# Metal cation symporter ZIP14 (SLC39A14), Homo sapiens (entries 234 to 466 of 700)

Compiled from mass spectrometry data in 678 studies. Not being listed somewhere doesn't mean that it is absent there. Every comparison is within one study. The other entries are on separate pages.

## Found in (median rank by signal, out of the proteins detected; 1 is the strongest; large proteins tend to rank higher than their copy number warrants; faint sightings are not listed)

- intestinal epithelial cell monolayers — #3200 of 5500 (1 study)
- RCC4 cells — #3400 of 6300 (1 study)
- skin tumor — #3500 of 6500 (1 study)
- bone marrow plasma cells — #2700 of 3900 (1 study)
- intracellular in epithelial cells (Pseudomonas aeruginosa with Homo sapiens) — #2800 of 4200 (1 study)
- temporal artery — #2800 of 4200 (1 study)
- keratinocytes — #2800 of 4000 (1 study)
- DKFZ-BT40 cells — #3300 of 5600 (1 study)
- colon — #3300 of 5600 (2 studies, 2800 to 3800)
- SCaBER cells — #3200 of 5400 (1 study)
- SUM159PT cells — #3500 of 6400 (3 studies, 3300 to 3600)
- 1BR3-hTERT cells — #3800 of 7400 (1 study)
- OCI-AML5 cells — #3400 of 5900 (1 study)
- HL-60 cells — #3300 of 5700 (3 studies, 3200 to 3700)
- SW480 cells — #3700 of 7200 (6 studies, 2700 to 6200)
- gingival fibroblasts (Homo sapiens with Human alphaherpesvirus 1) — #3200 of 5200 (1 study)
- MEL202 R625G-DEG cells — #3900 of 7900 (1 study)
- SNU-387 cells — #3500 of 6300 (2 studies, 3300 to 3700)
- HMC3 cells — #4000 of 8100 (2 studies, 3600 to 4400)
- H1299 cells — #3900 of 7500 (2 studies, 2400 to 5400)
- pancreatic duct-like organoids — #2900 of 4200 (1 study)
- SH-SY5Y cells — #3900 of 7500 (7 studies, 2500 to 4700)
- giant cell tumor of bone cells — #3800 of 7000 (1 study)
- bone marrow mesenchymal stem cells — #3400 of 5500 (2 studies, 2700 to 4000)
- KM12L4a cells — #3400 of 5600 (1 study)
- A2780 cells — #4000 of 7600 (2 studies, 3900 to 4100)
- renal proximal tubular epithelial cells (Homo sapiens with BK polyomavirus) — #3700 of 6400 (1 study)
- OVCAR-8 cells — #3700 of 6600 (1 study)
- iPSC-derived astrocytes (Homo sapiens with JC polyomavirus) — #4000 of 7600 (1 study)
- renal proximal tubular epithelial cells — #3700 of 6400 (1 study)
- SNU-C5 cells — #4100 of 8000 (1 study)
- myocardium — #3600 of 6000 (1 study)
- SNU-C5 cells (Homo sapiens with Escherichia coli) — #4400 of 9100 (1 study)
- BT-20 cells — #4200 of 8100 (1 study)
- glioblastoma cells — #4000 of 7200 (3 studies, 1900 to 4000)
- A375 cells — #3700 of 6200 (6 studies, 1600 to 4100)
- osteoblasts — #3900 of 7100 (1 study)
- liver sinusoidal endothelial cells — #3900 of 6800 (1 study)
- trophectoderm-like cells — #4400 of 8600 (1 study)
- stem cell-derived cerebral organoids — #3500 of 5600 (1 study)
- U1 cells (Homo sapiens with Human immunodeficiency virus 1) — #3800 of 6400 (1 study)
- SU.86.86 cells — #4200 of 7900 (1 study)
- mesenchymal stem cells — #3800 of 6300 (3 studies, 820 to 4200)
- cancer-associated fibroblasts — #3800 of 6400 (1 study)
- intestinal organoid monolayers (Homo sapiens with microbial community) — #3800 of 6300 (1 study)
- BJ-5ta cells — #3800 of 6400 (1 study)
- colorectal cancer organoids — #3800 of 6200 (1 study)
- OCI-AML2 cells — #3500 of 5200 (2 studies, 2800 to 4200)
- A549-hACE2 cells — #4000 of 6700 (1 study)
- Flp-In 293 cells — #4300 of 7700 (1 study)
- PSN1 cells — #4600 of 8900 (1 study)
- OE33 cells — #3600 of 5500 (1 study)
- A549 cells (Homo sapiens with Influenza A virus) — #4600 of 8800 (2 studies, 4500 to 4600)
- melanoma cells — #4200 of 7400 (1 study)
- KBM-7 cells — #4300 of 7500 (1 study)
- enteroids — #3900 of 6300 (1 study)
- A549-hACE2 cells (Homo sapiens with Severe acute respiratory syndrome coronavirus 2) — #4100 of 6700 (1 study)
- left ventricle — #3500 of 5000 (3 studies, 2700 to 4900)
- 1321N1 cells — #5200 of 11000 (1 study)
- HUVEC — #4400 of 7900 (2 studies, 3700 to 5100)
- anterior lens capsule — #3700 of 5500 (1 study)
- GSC456 glioblastoma stem cells — #4200 of 7000 (1 study)
- ovarian tumor — #4300 of 7300 (3 studies, 4200 to 4600)
- pancreatic tumor — #4600 of 8200 (2 studies, 4100 to 5000)
- SKM-1 cells — #3900 of 6000 (1 study)
- Ishikawa cells — #4200 of 6800 (1 study)
- PLB-985 cells — #3900 of 5900 (1 study)
- A549 cells (Homo sapiens with Human adenovirus C serotype 5) — #3800 of 5600 (1 study)
- kidney tubular epithelial cells — #4900 of 9200 (1 study)
- MCF-7 cells — #4500 of 7900 (8 studies, middle half 3200 to 4900)
- MOLT-4 cells — #4000 of 6100 (1 study)
- RS4;11 cells — #3900 of 5800 (1 study)
- SW1463 cells — #4800 of 8600 (1 study)
- umbilical vein endothelial cells — #4200 of 6700 (1 study)
- dermal microvascular endothelial cells — #4200 of 6700 (2 studies, 3900 to 4500)
- valve interstitial cells — #4500 of 7600 (1 study)
- Panc-1 cells — #4300 of 6800 (4 studies, 2800 to 5100)
- MRC-5 cells — #4000 of 5900 (1 study)
- head and neck squamous cell carcinoma tumor — #5000 of 9200 (1 study)
- THP-1 macrophages — #4100 of 6000 (2 studies, 3300 to 4900)
- NCI-H929 cells — #4900 of 8500 (1 study)
- lentoid bodies — #4900 of 8700 (1 study)
- colorectal tumor — #4700 of 8000 (2 studies, 3700 to 5800)
- liver endothelial cells — #4900 of 8400 (1 study)
- UT-7 cells — #4100 of 5900 (1 study)
- retinal pigment epithelium — #4500 of 7100 (1 study)
- foreskin fibroblasts — #4600 of 7200 (1 study)
- osteosarcoma cells — #4500 of 7100 (1 study)
- HFFF2 cells — #4500 of 6700 (1 study)
- cardiac endothelial cells — #5000 of 8400 (1 study)
- RC-K8 cells — #4900 of 7800 (1 study)
- kidney tubulointerstitium — #4500 of 6800 (1 study)
- blood outgrowth endothelial cells — #5100 of 8300 (1 study)
- brain endothelial cells — #5200 of 8500 (1 study)
- cancer cell lines — #4700 of 6900 (2 studies, 4400 to 4900)
- OCI-Ly1 cells — #5000 of 7900 (1 study)
- MFM223 and MDA-MB-231 cells — #4800 of 6900 (1 study)
- K562 cells — #4800 of 7200 (10 studies, middle half 4100 to 4900)
- aortic endothelial cells — #5400 of 8600 (1 study)
- endothelial colony forming cells — #5400 of 8300 (1 study)
- MDA-MB-468 cells — #5500 of 8800 (2 studies, 4600 to 6400)
- H441 cells — #5200 of 7600 (1 study)
- iPSC-derived neural cells — #5500 of 8300 (1 study)
- JJN-3 cells — #5600 of 8400 (1 study)
- kidney endothelial cells — #5600 of 8500 (1 study)
- TT cells — #5600 of 8100 (1 study)
- NCI-H660 cells — #6000 of 9500 (1 study)
- lymphoma cell lines — #6000 of 9100 (1 study)
- lung — #6500 of 9800 (2 studies, 5900 to 7200)

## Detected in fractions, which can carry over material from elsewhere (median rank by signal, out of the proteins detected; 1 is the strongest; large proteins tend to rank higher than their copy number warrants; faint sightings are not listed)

- T128 cells, cell surface — #27 of 2800 (1 study)
- MIA PaCa-2 cells, cell surface — #22 of 1300 (1 study)
- MIHA cells, extracellular vesicles — #84 of 1800 (1 study)
- RS4;11 cells, cell surface — #110 of 2600 (1 study)
- REH cells, cell surface — #100 of 2300 (1 study)
- SK-N-BE(2)-C cells, plasma membrane — #160 of 4900 (1 study)
- IMR-5 cells, plasma membrane — #170 of 4500 (1 study)
- B-ALL cell lines, cell surface — #85 of 750 (1 study)
- virions (Zaire ebolavirus with Homo sapiens) — #180 of 3300 (1 study)
- EBV B lymphoblastoid cells, cell surface — #170 of 2700 (1 study)
- HF-TERT fibroblasts, cell surface (Homo sapiens with human cytomegalovirus) — #140 of 1700 (1 study)
- BJAB cells, cell surface — #110 of 940 (1 study)
- lung adenocarcinoma cell lines, membranes — #180 of 2200 (1 study)
- BEL-1 cells, cell surface — #190 of 2300 (1 study)
- KOPN-8 cells, cell surface — #190 of 2100 (1 study)
- IMR-90 cells, soluble fraction — #360 of 7100 (1 study)
- TOM-1 cells, cell surface — #240 of 2300 (1 study)
- NB-EBC1 cells, plasma membrane — #360 of 5000 (1 study)
- cardiac progenitor cells, extracellular vesicles — #170 of 960 (2 studies, 140 to 200)
- ARH-77 cells, cell surface — #280 of 2500 (1 study)
- SK-N-AS cells, plasma membrane — #380 of 4400 (1 study)
- Ewing sarcoma xenograft tumors, plasma membrane (Homo sapiens with Mus musculus) — #260 of 1800 (1 study)
- SEM cells, cell surface — #290 of 2400 (1 study)
- HFFF-TERT fibroblasts, cell surface — #270 of 1900 (2 studies)
- THP-1 cells, cell surface — #140 of 540 (1 study)
- MDA-MB-231 cells, extracellular vesicles — #280 of 1900 (1 study)
- NBL-S cells, plasma membrane — #450 of 4800 (1 study)
- neuroblastoma xenograft, plasma membrane — #430 of 4300 (1 study)
- Kelly cells, plasma membrane — #380 of 3400 (1 study)
- SH-SY5Y cells, cell surface — #320 of 2300 (1 study)
- myeloma cell lines, cell surface — #200 of 850 (1 study)
- PC-3 cells, extracellular vesicles — #180 of 670 (1 study)
- L363 cells, cell surface — #370 of 3000 (1 study)
- U2OS cells, mitochondrial membranes — #430 of 3600 (1 study)
- N/TERT keratinocytes, cell surface — #380 of 2800 (1 study)
- pancreatic stellate cells, cell surface — #310 of 1800 (1 study)
- Caco-2 cells, extracellular vesicles — #310 of 1700 (1 study)
- rhabdomyosarcoma cells, membranes — #500 of 4500 (1 study)
- HaCaT cells, cell surface — #260 of 1100 (1 study)
- SHEP21N cells, membranes — #450 of 3200 (1 study)
- U2OS cells, mitochondria-enriched membranes — #510 of 3900 (1 study)
- iPSC-derived astrocytes, extracellular vesicles (Homo sapiens with JC polyomavirus) — #500 of 3600 (1 study)
- plasma cells, cell surface — #490 of 3500 (1 study)
- PANC-1 cells, cell surface — #320 of 1400 (1 study)
- Huh7 cells, polysomes — #280 of 1100 (1 study)
- NLF cells, plasma membrane — #570 of 4300 (1 study)
- iPSC-derived astrocytes, extracellular vesicles — #530 of 3600 (1 study)
- HEK293T cells, lysosomes — #470 of 2700 (1 study)
- glioblastoma cells, mitochondria-associated membranes — #820 of 7500 (1 study)
- SH-SY5Y cells, plasma membrane — #650 of 4600 (1 study)
- ARPE-19 cells, extracellular vesicles — #400 of 1700 (1 study)
- ARPE-19 cells, early endosomes — #500 of 2600 (1 study)
- RPMI 8226 cells, cell surface — #580 of 3400 (1 study)
- BV-173 cells, cell surface — #500 of 2500 (1 study)
- SUP-B15 cells, cell surface — #520 of 2300 (1 study)
- OVCAR-8 cells, cell surface — #390 of 1300 (1 study)
- HEK293T cells, mitochondria — #600 of 2900 (1 study)
- trophectoderm stem cells, extracellular vesicles — #530 of 2300 (1 study)
- NGP cells, plasma membrane — #860 of 5500 (1 study)
- MM.1S cells, cell surface — #630 of 2900 (1 study)
- myoblasts, membranes — #660 of 3000 (1 study)
- HEK293T cells, extracellular vesicles — #720 of 3400 (2 studies, 360 to 1100)
- induced pluripotent stem cells, mitochondria-enriched membranes — #740 of 3300 (1 study)
- HCT116 cells, extracellular vesicles — #550 of 1800 (1 study)
- HEK293 cells, mitochondria — #750 of 3400 (5 studies, 560 to 1500)
- K562 cells, lysosomes — #800 of 3700 (1 study)
- HAP1 cells, mitochondria — #700 of 2700 (1 study)
- Huh7 cells, cytoplasm — #1000 of 5700 (1 study)
- ascites, extracellular vesicles — #760 of 2900 (1 study)
- PANC-1 cells, extracellular vesicles — #730 of 2500 (1 study)
- IMR-90 cells, insoluble fraction — #1200 of 7300 (1 study)
- HEK293T cells, microsomes — #1100 of 5600 (1 study)
- MOLM-14 cells, extracellular vesicles — #820 of 2800 (1 study)
- HCT116 cells, nucleus — #1100 of 4700 (1 study)
- HEK293T cells, REEP5-positive ER membrane vesicles — #990 of 3700 (1 study)
- A549 cells, early endosomes (Homo sapiens with Influenza A virus) — #1500 of 7400 (1 study)
- ASC52telo cells, extracellular vesicles — #1100 of 3700 (1 study)

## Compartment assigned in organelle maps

- plasma membrane — Flp-In 293 cells, HEK293 cells, iNeurons, CFBE41o- cells, A549 cells
- endoplasmic reticulum (UniProt gives cell membrane and apical cell membrane) — MRC-5 cells, fibroblasts

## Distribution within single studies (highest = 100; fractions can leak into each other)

- liver cancer cell lines 100, central nervous system cancer cell lines 90, endometrium cancer cell lines 82, soft tissue cancer cell lines 70, down to haematopoietic and lymphoid cancer cell lines 28
- hCMEC/D3 cells plasma membrane 100, HBMEC/ciB cells plasma membrane 75, hCMEC/D3 cells crude membranes 61, HBMEC/ciB cells crude membranes 41
- BT-549 cells 100, HCC1187 cells 39, HCC1569 cells 18, HCC1937 cells 14, down to HCC1954 cells 11
- BT-549 cells 100, MDA-MB-231 cells 21, HCC2157 cells 18, HCC1937 cells 16, down to HCC1599 cells 13
- hepatocytes 100, hepatic stellate cells 18, Kupffer cells 6, liver sinusoidal endothelial cells 3
- induced pluripotent stem cells 100, foreskin fibroblasts 52, embryoid bodies 29
- induced pluripotent stem cells 100, RKO cells 95, HT-29 cells 15
- embryonic stem cells 100, foreskin fibroblasts 85, embryoid bodies 52
- embryonic stem cells 100, foreskin fibroblasts 78, embryoid bodies 50
- REH cells cell surface 100, RS4;11 cells cell surface 58, EBV B lymphoblastoid cells cell surface 43, TOM-1 cells cell surface 33, down to SUP-B15 cells cell surface 8
- KYSE-270 cells 100, COR-L24 cells 80, SU.86.86 cells 28, TT cells 12
- Caco-2 cells membranes 100, SK-BR-3 cells membranes 22, PNT2 cells membranes 17
- induced pluripotent stem cells 100, iPSC-derived endothelial cells 12, HUVEC 7
- fractions of trophectoderm stem cells: extracellular vesicles 100
- SK-N-AS cells 100, HEK293T cells 67, CAL-33 cells 63, Jurkat cells 24
- U2OS cells 100, HCT116 cells 98, RPE1 cells 92, HEK293T cells 43
- Huh7 cells 100, HepG2 cells 54, Hep3B cells 38, HLE cells 35, down to SNU-182 cells 4
- BLM cells 100, SK-MEL-147 cells 98, SK-MEL-2 cells 92, LPS141 cells 70, down to MCF7 cells 15
- SW1990 cells 100, AsPC-1 cells 97, MIA PaCa-2 cells 81, PANC-1 cells 39, down to Panc 10.05 cells 16
- HepG2 cells 100, U2OS cells 85, RKO cells 77, A549 cells 68, down to Jurkat cells 2
- Huh7 cells 100, HepG2 cells 55, Hep3B cells 38, HLE cells 35, down to SNU-182 cells 4
- GIN28 cells 100, GIN31 cells 84, GIN8 cells 49, astrocytes 24
- GIN28 cells membranes 100, GIN8 cells membranes 50, GIN31 cells membranes 50, astrocytes membranes 9
- fractions of neural stem cells: nucleus 100, whole 54, cytosol 36
- BT-549 cells 100, MCF10A cells 8, MDA-MB-231 cells 4
- fractions of HEK293T cells: REEP5-positive ER membrane vesicles 100, microsomes 50, whole 19

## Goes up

- human 22Rv1 prostate cancer cells | long-term zinc treatment vs untreated | 2.5-fold (n=3)
- human 22Rv1 prostate cancer cells vs human RWPE-1 benign prostate epithelial cells | 22Rv1 prostate cancer cells vs benign RWPE-1 cells, both in MEM | 3.2-fold (n=3)
- human A1847 ovarian cancer cells | dBET6-resistant vs parental | 4.1-fold (n=4)
- human A1847 ovarian cancer cells | thalidomide-degrader-resistant vs parental | 1.9-fold (n=4)
- human A375 melanoma cells | CR-1-31-B (10 nM, 36 h) vs DMSO | 2-fold (n=4)
- BRAF-inhibitor-resistant human A375R melanoma cells selected with PLX4032 | CR-1-31-B (10 nM, 36 h) vs DMSO | 2.4-fold (n=4)
- human A549 cells | influenza A virus infection (18 h) vs mock | 1.6-fold (n=3)
- differentiated polarized monolayers of human ARPE-19 cells | LPS (24 h) vs untreated | 1.8-fold (n=3)
- primary human brain astrocytes cultured from healthy cortical tissue | SARS-CoV-2 infection vs mock | 1.4-fold (n=3)
- primary human brain astrocytes cultured from healthy cortical tissue | HIV-1 and SARS-CoV-2 co-infection vs mock | 1.3-fold (n=3)
- primary B cells isolated from human peripheral blood and cultured | EBV infection (2 days) vs uninfected | 4.2-fold (n=3)
- primary B cells isolated from human peripheral blood and cultured | EBV infection (4 days) vs uninfected | 4.4-fold (n=3)
- primary B cells isolated from human peripheral blood and cultured | EBV infection (7 days) vs uninfected | 4.6-fold (n=3)
- primary B cells isolated from human peripheral blood and cultured | EBV infection (14 days) vs uninfected | 4.4-fold (n=3)
- primary B cells isolated from human peripheral blood and cultured | EBV infection (28 days) vs uninfected | 4.1-fold (n=3)
- human BT-549 breast cancer cells vs human MCF-10A breast epithelial cells | BT-549 triple-negative breast cancer cells vs non-tumorigenic MCF-10A cells | 13-fold (n=9)
- differentiated epithelial cells of human colon organoids grown in vitro vs stem cells of human colon organoids grown in vitro | differentiated cells vs stem cells | 1.8-fold (n=3)
- primary human coronary artery endothelial cells cultured for 7 days | 1% O2 vs 20% O2 for 7 days | 1.9-fold (n=5)
- human fibroblast cells | Sendai virus (8 h) vs uninfected | 1.6-fold (n=2)